## Mytilus galloprovincialis MGAL_10B032389 – RNA helicase [A0A8B6F7Z1]

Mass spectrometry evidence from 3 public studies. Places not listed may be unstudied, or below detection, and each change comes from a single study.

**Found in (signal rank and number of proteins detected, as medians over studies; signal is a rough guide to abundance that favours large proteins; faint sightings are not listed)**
- hemocytes [rank 88 of 1100 (1 study)]
- gill [rank 200 of 3600 (1 study)]
- oocytes [rank 260 of 2700 (1 study)]